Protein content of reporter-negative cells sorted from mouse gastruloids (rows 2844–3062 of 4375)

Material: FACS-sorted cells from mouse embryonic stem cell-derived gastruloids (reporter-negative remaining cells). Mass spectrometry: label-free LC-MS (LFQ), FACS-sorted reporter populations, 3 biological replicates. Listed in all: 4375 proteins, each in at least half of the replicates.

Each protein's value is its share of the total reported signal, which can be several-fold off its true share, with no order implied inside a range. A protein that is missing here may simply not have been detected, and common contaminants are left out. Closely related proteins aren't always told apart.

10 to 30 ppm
gene,protein
A430005L14Rik,UPF0688 protein C1orf174 homolog
Abr,Active breakpoint cluster region-related protein
Acad8,"Isobutyryl-CoA dehydrogenase, mitochondrial"
Acp2,Lysosomal acid phosphatase
Actr10,Actin-related protein 10
Aen,Apoptosis-enhancing nuclease
Afg3l1,Mitochondrial inner membrane m-AAA protease component AFG3L1
Aif1l,Allograft inflammatory factor 1-like
Akap8l,A-kinase anchor protein 8-like
Aldh6a1,"Methylmalonate-semialdehyde/malonate-semialdehyde dehydrogenase [acylating], mitochondrial"
Ap3s1,AP-3 complex subunit sigma-1
Arid1b,AT-rich interactive domain-containing protein 1B
Arrb2,Beta-arrestin-2
Asrgl1,Isoaspartyl peptidase/L-asparaginase
Atm,Serine-protein kinase ATM
Atp5pf,"ATP synthase peripheral stalk subunit F6, mitochondrial"
Atr,Serine/threonine-protein kinase ATR
Bdh1,"D-beta-hydroxybutyrate dehydrogenase, mitochondrial"
Bend3,BEN domain-containing protein 3
Bin1,Myc box-dependent-interacting protein 1
Bri3bp,BRI3-binding protein
Bud23,18S rRNA (guanine-N(7))-methyltransferase
Cadm1,Cell adhesion molecule 1
Camsap3,Calmodulin-regulated spectrin-associated protein 3
Carhsp1,Calcium-regulated heat stable protein 1
Ccdc43,Coiled-coil domain-containing protein 43
Ccdc86,Coiled-coil domain-containing protein 86
Cd81,CD81 antigen
Cdc40,Pre-mRNA-processing factor 17
Cdc42ep4,Cdc42 effector protein 4
Cdca7l,Cell division cycle-associated 7-like protein
Cdipt,CDP-diacylglycerol--inositol 3-phosphatidyltransferase
Cecr2,Chromatin remodeling regulator CECR2
Chmp2a,Charged multivesicular body protein 2a
Chmp5,Charged multivesicular body protein 5
Chtf18,Chromosome transmission fidelity protein 18 homolog
Cirbp,Cold-inducible RNA-binding protein
Clk1,Dual specificity protein kinase CLK1
Clp1,Polyribonucleotide 5'-hydroxyl-kinase Clp1
Cnot11,CCR4-NOT transcription complex subunit 11
Cnot8,CCR4-NOT transcription complex subunit 8
Commd3,COMM domain-containing protein 3
Commd9,COMM domain-containing protein 9
Cox7a2l,"Cytochrome c oxidase subunit 7A2-like, mitochondrial"
Cstb,Cystatin-B
Ctdspl2,CTD small phosphatase-like protein 2
Cth,Cystathionine gamma-lyase
Cwc25,Pre-mRNA-splicing factor CWC25 homolog
Cwc27,Spliceosome-associated protein CWC27 homolog
Dctn3,Dynactin subunit 3
Dcxr,L-xylulose reductase
Ddah1,"N(G),N(G)-dimethylarginine dimethylaminohydrolase 1"
Ddx55,ATP-dependent RNA helicase DDX55
Derl1,Derlin-1
Dido1,Death-inducer obliterator 1
Dip2b,Disco-interacting protein 2 homolog B
Dock1,Dedicator of cytokinesis protein 1
Dph5,Diphthine methyl ester synthase
Dpp9,Dipeptidyl peptidase 9
Dr1,Protein Dr1
Ecd,Protein ecdysoneless homolog
Ehmt2,Histone-lysine N-methyltransferase EHMT2
Elp6,Elongator complex protein 6
Emc4,ER membrane protein complex subunit 4
Emc6,ER membrane protein complex subunit 6
Eml1,Echinoderm microtubule-associated protein-like 1
Erg28,Ergosterol biosynthetic protein 28 homolog
Exosc1,Exosome complex component CSL4
Eya3,Protein phosphatase EYA3
F11r,Junctional adhesion molecule A
Fam3c,Protein FAM3C
Fam91a1,Protein FAM91A1
Fcsk,L-fucose kinase
Fkbp10,Peptidyl-prolyl cis-trans isomerase FKBP10
Fn3krp,Ketosamine-3-kinase
Focad,Focadhesin
Fundc2,FUN14 domain-containing protein 2
Fzd2,Frizzled-2
Gadd45gip1,Large ribosomal subunit protein mL64
Gins1,DNA replication complex GINS protein PSF1
Gins3,DNA replication complex GINS protein PSF3
Gmppa,Mannose-1-phosphate guanylyltransferase regulatory subunit alpha
Gmpr2,GMP reductase 2
Gnpnat1,Glucosamine 6-phosphate N-acetyltransferase
Gpd1l,Glycerol-3-phosphate dehydrogenase 1-like protein
Gphn,Gephyrin
Grcc10,Protein C10
Gstm5,Glutathione S-transferase Mu 5
Gtf2a1,Transcription initiation factor IIA subunit 1
Gusb,Beta-glucuronidase
Hibch,"3-hydroxyisobutyryl-CoA hydrolase, mitochondrial"
Hspa4l,Heat shock 70 kDa protein 4L
Iah1,Isoamyl acetate-hydrolyzing esterase 1 homolog
Ints12,Integrator complex subunit 12
Jagn1,Protein jagunal homolog 1
Kif23,Kinesin-like protein KIF23
Klc2,Kinesin light chain 2
Klhdc4,Kelch domain-containing protein 4
Mark2,Serine/threonine-protein kinase MARK2
Mcm3ap,Germinal-center associated nuclear protein
Med14,Mediator of RNA polymerase II transcription subunit 14
Med16,Mediator of RNA polymerase II transcription subunit 16
Med20,Mediator of RNA polymerase II transcription subunit 20
Melk,Maternal embryonic leucine zipper kinase
Mex3a,Mex3 RNA binding family member A
Micos13,MICOS complex subunit MIC13
Mob4,MOB-like protein phocein
Mospd2,Motile sperm domain-containing protein 2
Mrfap1,MORF4 family-associated protein 1
Mrpl14,Large ribosomal subunit protein uL14m
Mrpl16,Large ribosomal subunit protein uL16m
Mrpl23,Large ribosomal subunit protein uL23m
Mrpl44,Large ribosomal subunit protein mL44
Mrpl53,Large ribosomal subunit protein mL53
Mrps15,Small ribosomal subunit protein uS15m
Mrps21,Small ribosomal subunit protein bS21m
Mrps6,Small ribosomal subunit protein bS6m
Mrrf,"Ribosome-recycling factor, mitochondrial"
Msh3,DNA mismatch repair protein Msh3
Mtmr9,Myotubularin-related protein 9
Napg,Gamma-soluble NSF attachment protein
Ndufb6,NADH dehydrogenase [ubiquinone] 1 beta subcomplex subunit 6
Nelfe,Negative elongation factor E
Nipsnap3b,Protein NipSnap homolog 3B
Nme7,Nucleoside diphosphate kinase homolog 7
Nol8,Nucleolar protein 8
Nsd1,"Histone-lysine N-methyltransferase, H3 lysine-36 specific"
Nsrp1,Nuclear speckle splicing regulatory protein 1
Nsun5,28S rRNA (cytosine-C(5))-methyltransferase
Obsl1,Obscurin-like protein 1
Parl,"Presenilin-associated rhomboid-like protein, mitochondrial"
Paxbp1,PAX3- and PAX7-binding protein 1
Pbk,Lymphokine-activated killer T-cell-originated protein kinase
Pdcl,Phosducin-like protein
Pdxp,Chronophin
Pef1,Peflin
Peg10,Retrotransposon-derived protein PEG10
Peg3,Paternally-expressed gene 3 protein
Pelo,Protein pelota homolog
Pgm2,Phosphopentomutase
Phpt1,14 kDa phosphohistidine phosphatase
Pias4,E3 SUMO-protein ligase PIAS4
Pigt,GPI-anchor transamidase component PIGT
Pih1d1,PIH1 domain-containing protein 1
Polb,DNA polymerase beta
Polr1d,DNA-directed RNA polymerases I and III subunit RPAC2
Ppif,"Peptidyl-prolyl cis-trans isomerase F, mitochondrial"
Ppil4,Peptidyl-prolyl cis-trans isomerase-like 4
Ppp2r5e,Serine/threonine-protein phosphatase 2A 56 kDa regulatory subunit epsilon isoform
Ppt1,Palmitoyl-protein thioesterase 1
Praf2,PRA1 family protein 2
Prc1,Protein regulator of cytokinesis 1
Prkaa1,5'-AMP-activated protein kinase catalytic subunit alpha-1
Prkag1,5'-AMP-activated protein kinase subunit gamma-1
Prodh,"Proline dehydrogenase 1, mitochondrial"
Prorsd1,Prolyl-tRNA synthetase associated domain-containing protein 1
Prrc2b,Protein PRRC2B
Psmc3ip,Homologous-pairing protein 2 homolog
Ptges2,Prostaglandin E synthase 2
Rab21,Ras-related protein Rab-21
Rasa1,Ras GTPase-activating protein 1
Rbbp9,Serine hydrolase RBBP9
Rbfox2/Rbfox1,RNA binding protein fox-1 homolog 2
Reps1,RalBP1-associated Eps domain-containing protein 1
Riok2,Serine/threonine-protein kinase RIO2
Rngtt,mRNA-capping enzyme
Ror2,Tyrosine-protein kinase transmembrane receptor ROR2
Rpp38,Ribonuclease P protein subunit p38
Rrp7a,Ribosomal RNA-processing protein 7 homolog A
Rtf2,Replication termination factor 2
Scamp1,Secretory carrier-associated membrane protein 1
Scarb2,Lysosome membrane protein 2
Scml2,Scm polycomb group protein-like 2
Sco1,"Protein SCO1 homolog, mitochondrial"
Scyl2,SCY1-like protein 2
Setd1a,Histone-lysine N-methyltransferase SETD1A
Shoc2,Leucine-rich repeat protein SHOC-2
Sigmar1,Sigma non-opioid intracellular receptor 1
Skic3,Superkiller complex protein 3
Smap1,Stromal membrane-associated protein 1
Smarca1,SWI/SNF-related matrix-associated actin-dependent regulator of chromatin subfamily A member 1
Smg1,Serine/threonine-protein kinase SMG1
Spryd4,SPRY domain-containing protein 4
Srfbp1,Serum response factor-binding protein 1
Srgap2,SLIT-ROBO Rho GTPase-activating protein 2
Srpra,Signal recognition particle receptor subunit alpha
Taok1,Serine/threonine-protein kinase TAO1
Tasor2,Protein TASOR 2
Terf1,Telomeric repeat-binding factor 1
Thoc7,THO complex subunit 7 homolog
Tmem165,Putative divalent cation/proton antiporter TMEM165
Tmtc3,Protein O-mannosyl-transferase TMTC3
Tmx3,Protein disulfide-isomerase TMX3
Tprkb,EKC/KEOPS complex subunit Tprkb
Trio,Triple functional domain protein
Triobp,TRIO and F-actin-binding protein
Tsr2,Pre-rRNA-processing protein TSR2 homolog
Ttk,Dual specificity protein kinase TTK
Tuba4a,Tubulin alpha-4A chain
Tut1,Speckle targeted PIP5K1A-regulated poly(A) polymerase
Ube2g1,Ubiquitin-conjugating enzyme E2 G1
Uck2,Uridine-cytidine kinase 2
Usp24,Ubiquitin carboxyl-terminal hydrolase 24
Usp3,Ubiquitin carboxyl-terminal hydrolase 3
Usp8,Ubiquitin carboxyl-terminal hydrolase 8
Vps28,Vacuolar protein sorting-associated protein 28 homolog
Vwa5a,von Willebrand factor A domain-containing protein 5A
Wdr26,WD repeat-containing protein 26
Wdr37,WD repeat-containing protein 37
Xpo6,Exportin-6
Xrn1,5'-3' exoribonuclease 1
Zc3h13,Zinc finger CCCH domain-containing protein 13
Znf280c,Zinc finger protein 280C
Znf532,Zinc finger protein 532
Znf593,Zinc finger protein 593
Znf687,Zinc finger protein 687
Znf706,Zinc finger protein 706
Znf830,Zinc finger protein 830
Zscan21,Zinc finger and SCAN domain-containing protein 21